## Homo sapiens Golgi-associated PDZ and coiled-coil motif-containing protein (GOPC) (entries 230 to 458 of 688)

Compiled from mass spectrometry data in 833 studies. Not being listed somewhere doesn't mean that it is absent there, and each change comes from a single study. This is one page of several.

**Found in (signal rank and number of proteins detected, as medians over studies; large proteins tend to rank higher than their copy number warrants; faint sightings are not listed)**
  HPAF-II cells: rank 2100 of 4900 (1 study)
  A549 cells (Homo sapiens with Simian adenovirus Y25 with Severe acute respiratory syndrome coronavirus 2): rank 2400 of 6400 (1 study)
  HEL92.1.7 cells: rank 2300 of 5800 (1 study)
  WI-38 cells: rank 1500 of 2500 (1 study)
  umbilical vein endothelial cells: rank 2300 of 5900 (3 studies, 2000 to 3500)
  SUM159PT cells: rank 2200 of 5600 (5 studies, 1200 to 2700)
  NIH:OVCAR-3 cells: rank 2100 of 4900 (1 study)
  SCaBER cells: rank 2200 of 5400 (1 study)
  IMR-90 cells: rank 2600 of 7500 (1 study)
  COR-L24 cells: rank 2800 of 8500 (1 study)
  RD cells: rank 2700 of 7700 (2 studies, 2300 to 3100)
  NCI-H1568 cells: rank 2600 of 7200 (1 study)
  Hs 578T cells: rank 2300 of 5600 (2 studies, 2200 to 2400)
  iPSC-derived cardiac cells: rank 2500 of 6800 (1 study)
  BeWo b30 cells: rank 2000 of 4000 (1 study)
  EOL-1 cells: rank 2400 of 5900 (1 study)
  iPSC-derived neuronal cells: rank 2700 of 7600 (1 study)
  embryoid bodies: rank 2600 of 7200 (1 study)
  low-grade serous ovarian carcinoma cell lines: rank 2300 of 5500 (1 study)
  PL-21 cells: rank 2400 of 5700 (1 study)
  DLD-1 cells: rank 1900 of 3800 (7 studies, 1600 to 3500)
  RKO cells: rank 2500 of 6500 (6 studies, 2200 to 3300)
  1321N1 cells: rank 3200 of 11000 (1 study)
  HCCLM3 cells: rank 2400 of 5800 (1 study)
  telencephalic organoids: rank 2400 of 5900 (1 study)
  SCC13 cells: rank 2100 of 4400 (1 study)
  QH cells: rank 1900 of 3500 (1 study)
  A549-ACE2 cells (Homo sapiens with Severe acute respiratory syndrome coronavirus 2): rank 2400 of 5700 (3 studies, 1700 to 3200)
  retinal pigment epithelium: rank 2700 of 7100 (1 study)
  colon: rank 2100 of 4600 (4 studies, 1500 to 3500)
  cultured cancer cells: rank 2900 of 8300 (1 study)
  Huh7 cells: rank 2700 of 7400 (9 studies, middle half 2200 to 3200)
  synovial fibroblasts: rank 2500 of 6000 (1 study)
  hTERT RPE-1 cells: rank 2700 of 7100 (3 studies, 1800 to 2700)
  iPSC-derived myoblasts: rank 2400 of 5700 (1 study)
  Merkel cell carcinoma xenograft tumor (Homo sapiens with Mus musculus): rank 3300 of 11000 (1 study)
  SK-N-BE(2) cells: rank 2600 of 6600 (2 studies, 2200 to 2900)
  transplanted colon organoids: rank 2200 of 4700 (1 study)
  A549-ACE2 cells: rank 2400 of 5700 (3 studies, 1800 to 3200)
  MNT-1 cells: rank 2400 of 5800 (2 studies, 1900 to 3000)
  NCI-H929 cells: rank 3000 of 8500 (1 study)
  liver spheroids: rank 2500 of 5900 (1 study)
  Calu-3 cells (Homo sapiens with Severe acute respiratory syndrome coronavirus 2): rank 2800 of 7400 (3 studies, 1200 to 3000)
  MCF-7 cells: rank 2600 of 6400 (19 studies, middle half 2200 to 3200)
  TT cells: rank 2900 of 8100 (1 study)
  HCT116 cells: rank 2500 of 5800 (27 studies, middle half 2200 to 3100)
  MM6 cells: rank 2500 of 5900 (1 study)
  Kasumi-1 cells: rank 2200 of 4500 (3 studies, 1500 to 2500)
  giant cell tumor of bone cells: rank 2700 of 7000 (1 study)
  Mono-Mac-6 cells: rank 2500 of 6000 (1 study)
  TEX cells: rank 2700 of 6800 (1 study)
  U2OS cells: rank 2700 of 6700 (12 studies, middle half 2100 to 3100)
  entorhinal cortex: rank 2300 of 4800 (1 study)
  granulosa cells: rank 2200 of 4600 (3 studies, 1800 to 2300)
  liver sinusoidal endothelial cells: rank 2700 of 6800 (1 study)
  EGI-1 cells: rank 2500 of 5800 (1 study)
  HT-1080 cells: rank 3100 of 8500 (2 studies, 2800 to 3400)
  A1847 cells: rank 2200 of 4400 (1 study)
  T47D cells: rank 2500 of 5700 (4 studies, 1700 to 3000)
  BT40 cells: rank 2300 of 4600 (1 study)
  HMC3 cells: rank 3000 of 8100 (2 studies, 2500 to 3500)
  OVCAR-8 cells: rank 2700 of 6300 (2 studies, 1600 to 3700)
  hESC-derived organoids: rank 2800 of 7200 (1 study)
  2102Ep cells: rank 1900 of 3200 (1 study)
  OCI-AML3 cells: rank 2400 of 5200 (2 studies, 2100 to 2700)
  SiHa cells (Homo sapiens with Human papillomavirus type 16): rank 2100 of 3900 (1 study)
  THP-1 macrophages: rank 2500 of 5500 (7 studies, 1600 to 3600)
  RPMI-8226 cells: rank 2700 of 6200 (2 studies, 2000 to 3400)
  limbal epithelial stem cells: rank 2200 of 4100 (1 study)
  PLB-985 cells: rank 2600 of 5900 (1 study)
  Calu-3 cells: rank 2900 of 7400 (2 studies, 2900 to 3000)
  nasal epithelium ALI culture: rank 2200 of 4300 (1 study)
  T24 cells: rank 2600 of 5700 (3 studies, 1100 to 3300)
  MDA-MB-231 cells: rank 2600 of 5600 (25 studies, middle half 1600 to 2900)
  HEK293T cells (Homo sapiens with Severe acute respiratory syndrome coronavirus 2): rank 2500 of 5200 (1 study)
  stem cell-derived cardiomyocyte aggregates: rank 2200 of 4000 (1 study)
  HPAC cells: rank 2700 of 6100 (1 study)
  NALM-6 cells: rank 3100 of 8100 (1 study)
  PNT1A cells: rank 2500 of 5300 (1 study)
  Caco-2 cells (Homo sapiens with Severe acute respiratory syndrome coronavirus 2): rank 2500 of 5100 (4 studies, 2000 to 3100)
  RC-K8 cells: rank 3100 of 7800 (1 study)
  iPSC-derived endothelial cells: rank 2800 of 6700 (1 study)
  nasal epithelium ALI culture (Homo sapiens with Severe acute respiratory syndrome coronavirus 2): rank 2300 of 4300 (1 study)
  stem cell-derived islets: rank 2400 of 4700 (1 study)
  microglia: rank 3000 of 7200 (1 study)
  blood outgrowth endothelial cells: rank 3200 of 8300 (1 study)
  bone marrow plasma cells: rank 2700 of 5900 (1 study)
  HEK293T cells: rank 2700 of 5800 (33 studies, middle half 2000 to 3200)
  Caco-2 cells: rank 2700 of 6000 (4 studies, 2400 to 2800)
  RPTEC/TERT1 cells: rank 2200 of 4000 (1 study)
  iPSC-derived dopaminergic neurons: rank 3300 of 8800 (1 study)
  pancreatic cancer cell lines: rank 2100 of 3500 (1 study)
  Ishikawa cells: rank 2600 of 5400 (2 studies, 2300 to 2800)
  bladder cancer cell lines: rank 2400 of 4900 (1 study)
  SD-1 cells: rank 2700 of 5700 (1 study)
  dentate gyrus: rank 2500 of 4900 (1 study)
  Hep3B2.1-7 cells: rank 2900 of 6600 (1 study)
  gastric cancer cell lines: rank 3000 of 7500 (1 study)
  SET-2 cells: rank 2700 of 5900 (1 study)
  skeletal muscle myotubes: rank 2100 of 3400 (2 studies, 1800 to 2400)
  HLE-B3 cells: rank 2400 of 4600 (1 study)
  kidney: rank 2600 of 5400 (2 studies, 2200 to 3000)
  HUVEC: rank 3000 of 7300 (4 studies, 1800 to 3800)
  Flp-In 293 cells: rank 3100 of 7700 (1 study)
  ME-1 cells: rank 2700 of 5800 (1 study)
  MEL202 R625G-DEG cells: rank 3200 of 7900 (1 study)
  dermal microvascular endothelial cells: rank 2900 of 6700 (2 studies, 1700 to 4100)
  NCI-H1650 cells: rank 2100 of 3300 (1 study)
  SKOV3-IP1 cells: rank 2800 of 6300 (1 study)
  skin organoid epidermis: rank 3000 of 7100 (1 study)
  HT-29 cells: rank 3300 of 8300 (4 studies, 2600 to 3800)
  choroid plexus organoids: rank 2800 of 6300 (1 study)
  HBEC3-KT cells: rank 2400 of 4600 (1 study)
  MOLM-13 cells: rank 2700 of 5800 (3 studies, 2100 to 3000)
  craniopharyngioma: rank 2600 of 5300 (1 study)
  22Rv1 cells: rank 2700 of 5600 (6 studies, 1300 to 3900)
  temporal cortex: rank 2500 of 4800 (2 studies, 2200 to 2800)
  cortical organoids: rank 2700 of 5500 (2 studies, 2100 to 3300)
  cardiac organoids: rank 2900 of 6600 (1 study)
  liver endothelial cells: rank 3300 of 8400 (1 study)
  PC-3 cells: rank 3000 of 6600 (8 studies, middle half 2500 to 3200)
  OCI-AML5 cells: rank 2800 of 5900 (1 study)
  SW480 cells: rank 3000 of 6900 (7 studies, 1600 to 4300)
  H4 neuroglioma cells: rank 2100 of 3500 (1 study)
  OPM-2 cells: rank 3300 of 8100 (1 study)
  embryonic stem cells: rank 3100 of 7200 (5 studies, 2600 to 3600)
  colorectal adenoma: rank 2600 of 5200 (2 studies, 2400 to 2900)
  OCI-AML2 cells: rank 2700 of 5200 (2 studies, 2600 to 2700)
  lung: rank 3400 of 8800 (3 studies, 1700 to 3600)
  lymphoma cell lines: rank 3500 of 9100 (1 study)
  germinal vesicle oocytes: rank 2900 of 6000 (1 study)
  MM.1S cells: rank 2800 of 5900 (7 studies, 2600 to 3900)
  epidermis of skin equivalent: rank 2200 of 3700 (1 study)
  Capan-2 cells: rank 2600 of 4900 (1 study)
  HepAD38 cells: rank 2500 of 4400 (1 study)
  LS174T cells: rank 2600 of 4700 (2 studies, 2100 to 3000)
  iPSC-derived neural cells: rank 3400 of 8300 (1 study)
  colon organoids: rank 3200 of 7500 (1 study)
  SK-MEL-147 cells: rank 3400 of 8000 (1 study)
  metastatic pancreatic ductal adenocarcinoma tumor: rank 3200 of 7000 (1 study)
  NCI-H2030 cells: rank 2800 of 5600 (2 studies, 1900 to 3700)
  stem cell-derived cerebral organoids: rank 2800 of 5600 (1 study)
  LNCaP cells: rank 3000 of 6300 (5 studies, 1800 to 3200)
  A2780 cells: rank 3200 of 7300 (3 studies, 2700 to 3300)
  articular chondrocytes: rank 3200 of 7200 (1 study)
  cultured adipocytes: rank 2900 of 6000 (1 study)
  ERα-CALUX cells: rank 2600 of 4700 (1 study)
  A375 cells: rank 3000 of 6200 (8 studies, middle half 2700 to 3500)
  HEK293 Flp-In cells: rank 3500 of 8400 (1 study)
  peripheral blood mononuclear cells: rank 3100 of 6500 (2 studies, 2500 to 3600)
  neurons: rank 2900 of 5800 (1 study)
  iPSC-derived cardiomyocytes: rank 3100 of 6500 (3 studies, 1100 to 4200)
  C-28/I2 cells: rank 2400 of 3800 (1 study)
  T cells: rank 2800 of 5100 (1 study)
  kidney organoids: rank 2500 of 4200 (1 study)
  Jurkat cells: rank 3200 of 6700 (12 studies, middle half 2600 to 3700)
  HSC-6 cells: rank 2200 of 3200 (1 study)
  soleus muscle: rank 3000 of 5800 (1 study)
  medulloblastoma tumor: rank 3500 of 8300 (1 study)
  iPSC-derived neurons: rank 3400 of 7500 (4 studies, 2700 to 4900)
  HMEC-1 cells: rank 2200 of 3300 (1 study)
  LM3 cells: rank 2800 of 5300 (1 study)
  cardiac endothelial cells: rank 3600 of 8400 (1 study)
  subcutaneous adipose tissue: rank 2500 of 3900 (1 study)
  QBI-293 cells: rank 3300 of 7000 (1 study)
  A549 cells (Homo sapiens with Influenza B virus): rank 2900 of 5300 (1 study)
  endothelial cells: rank 2600 of 4300 (1 study)
  CaOV3 cells: rank 2800 of 5000 (1 study)
  vertebra bone marrow: rank 2900 of 5400 (1 study)
  LS1034 cells: rank 3500 of 7900 (1 study)
  BT-474 cells: rank 3000 of 5800 (4 studies, 2400 to 3700)
  lung tumor: rank 3000 of 5700 (4 studies, 1400 to 3400)
  H441 cells: rank 3400 of 7600 (3 studies, 1500 to 3700)
  left ventricle: rank 2900 of 5300 (4 studies, 2400 to 3400)
  THP-1 cells (Homo sapiens with Semliki Forest virus): rank 2800 of 4900 (1 study)
  adrenal gland: rank 3300 of 6900 (2 studies, 2400 to 4200)
  pancreatic islets: rank 2700 of 4700 (3 studies, 2100 to 2900)
  exocrine pancreas: rank 3300 of 6700 (1 study)
  ovarian tumor: rank 3400 of 7300 (3 studies, 3400 to 4400)
  DU145 cells: rank 3100 of 6200 (2 studies, 2900 to 3400)
  colorectal tumor: rank 3600 of 8000 (2 studies, 3400 to 3700)
  iPSC-derived midbrain dopaminergic neurons: rank 3300 of 6800 (2 studies, 2500 to 4100)
  pheochromocytoma cells: rank 2400 of 3600 (1 study)
  neural stem cells: rank 3700 of 8400 (2 studies, 3400 to 4000)
  A549-ACE2 cells (Homo sapiens with Severe acute respiratory syndrome-related coronavirus): rank 3000 of 5700 (1 study)
  hematopoietic stem cells: rank 2400 of 3500 (1 study)
  SK-MEL-2 cells: rank 3300 of 6600 (1 study)
  induced pluripotent stem cells: rank 3600 of 7800 (12 studies, middle half 3000 to 4600)
  SIG-M5 cells: rank 3100 of 5800 (1 study)
  neural progenitor cells: rank 3500 of 7300 (3 studies, 3300 to 4200)
  dermal lymphatic endothelial cells: rank 2800 of 4600 (1 study)
  pancreatic cancer cells: rank 3200 of 6300 (3 studies, 1500 to 3800)
  MelJuSo cells: rank 3300 of 6700 (1 study)
  A431/CCKBR cells: rank 2400 of 3500 (1 study)
  imBMEP-A cells: rank 2400 of 3500 (1 study)
  prostate cancer cells: rank 3700 of 8400 (2 studies, 2900 to 4600)
  tumor: rank 3200 of 6200 (1 study)
  BLM cells: rank 3600 of 7700 (1 study)
  bone marrow stromal stem cells: rank 2500 of 3700 (1 study)
  DAOY cells: rank 3200 of 5900 (2 studies, 2600 to 3700)
  NCI-H660 cells: rank 4000 of 9500 (1 study)
  iPSC-derived cardioids: rank 2800 of 4600 (1 study)
  colon mucosa: rank 2800 of 4600 (2 studies, 2700 to 2900)
  patient-derived tumoroids: rank 3400 of 6600 (1 study)
  sperm: rank 3000 of 5000 (4 studies, 2500 to 3200)
  THP-1 macrophages (Homo sapiens with Vaccinia virus): rank 3600 of 7200 (1 study)
  double-positive cells: rank 3200 of 5800 (1 study)
  pluripotent stem cells: rank 3200 of 5600 (1 study)
  LP-1 cells: rank 3800 of 8100 (1 study)
  medulloblastoma: rank 3700 of 7700 (2 studies, 3500 to 3900)
  perirhinal cortex: rank 3000 of 4900 (1 study)
  breast: rank 3200 of 5900 (1 study)
  OE33 cells: rank 3100 of 5500 (1 study)
  NCI-H1975 cells: rank 3800 of 7900 (1 study)
  iPSC-derived microglia: rank 3500 of 6700 (2 studies, 3400 to 3600)
  CD34+ hematopoietic stem/progenitor cells: rank 3600 of 7000 (1 study)
  lung endothelial cells: rank 3900 of 8500 (1 study)
  aortic endothelial cells: rank 4000 of 8600 (1 study)
  neuroblastoma cells: rank 2600 of 3800 (1 study)
  NCI-H292 cells: rank 3300 of 6000 (1 study)
  OVSAHO cells: rank 3000 of 5000 (1 study)
  brain microvascular endothelial cells: rank 3100 of 5300 (3 studies, 2300 to 3300)
  JeKo-1 cells: rank 3200 of 5500 (1 study)
  451Lu cells: rank 2700 of 4000 (1 study)
  MV4-11 cells: rank 3500 of 6700 (5 studies, 1400 to 5000)
  intestinal epithelial cell monolayers: rank 3200 of 5500 (1 study)
  NT2-D1 cells: rank 3000 of 4800 (1 study)
  hepatocytes: rank 3100 of 5200 (1 study)
  kidney endothelial cells: rank 4000 of 8500 (1 study)